**PA3778, Probable transcriptional regulator in Pseudomonas aeruginosa**

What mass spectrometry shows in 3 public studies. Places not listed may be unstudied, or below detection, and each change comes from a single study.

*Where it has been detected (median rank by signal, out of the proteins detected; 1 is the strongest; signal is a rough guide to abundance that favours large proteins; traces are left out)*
* cultured cells (Pseudomonas aeruginosa with Pseudomonas phage WCHPA-P1); rank 2000 of 3400 (1 study)
* cultured cells; rank 2400 of 4100 (1 study)

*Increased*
* Pseudomonas aeruginosa cultured in LB medium to early stationary phase | oxaborole-resistant mutant 11 vs wild type | 1.6× (n=4)